Fumarate hydratase class II (fumC), Salmonella enterica

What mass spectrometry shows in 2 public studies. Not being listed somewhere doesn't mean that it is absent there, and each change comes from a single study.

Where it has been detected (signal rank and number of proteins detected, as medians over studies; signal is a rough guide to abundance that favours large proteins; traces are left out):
- cultured cells  no. 370 of 1600 (2 studies, 320 to 420)

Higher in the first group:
- Salmonella enterica serovar Typhimurium SL1344 cultures grown in LB 0.3 M NaCl for 4 h; 1 mM 3-methylindole vs mock: 1.3x (n=4)
- Salmonella enterica serovar Typhimurium SL1344 cultures grown in LB 0.3 M NaCl for 4 h; 1 mM 6-methylindole vs mock: 1.4x (n=4)